Idh3g, Isocitrate dehydrogenase (NAD(+)) 3 non-catalytic subunit gamma, isoform A, Drosophila melanogaster

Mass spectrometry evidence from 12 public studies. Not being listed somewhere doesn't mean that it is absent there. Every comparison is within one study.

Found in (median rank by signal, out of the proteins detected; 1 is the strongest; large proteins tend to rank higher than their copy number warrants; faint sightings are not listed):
flight muscle | no. 44 of 2200 (1 study)
head | no. 300 of 5100 (2 studies, 150 to 460)
prepupa | no. 390 of 6900 (1 study)
larva | no. 430 of 5100 (2 studies, 420 to 440)
testis | no. 880 of 5700 (1 study)
midgut | no. 570 of 1900 (2 studies, 560 to 580)
S2 cells | no. 810 of 1400 (1 study)
S2 cells (Drosophila melanogaster with Cricket paralysis virus) | no. 820 of 1400 (1 study)

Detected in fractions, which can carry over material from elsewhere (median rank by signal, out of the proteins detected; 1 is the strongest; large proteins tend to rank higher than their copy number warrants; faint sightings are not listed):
brain, mitochondria | no. 170 of 2000 (1 study)
L2-4 cells, membranes | no. 580 of 3900 (1 study)
L2-4 cells, soluble nuclear extract | no. 990 of 3800 (1 study)

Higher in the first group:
dissected guts of adult male Drosophila melanogaster | P. entomophila infection (6 h) vs uninfected | 1.5-fold (n=5)
dissected guts of adult male Drosophila melanogaster | P. entomophila infection (16 h) vs uninfected | 1.7-fold (n=5)
dissected guts of adult female Drosophila melanogaster | P. entomophila infection (16 h) vs uninfected | 2.6-fold (n=5)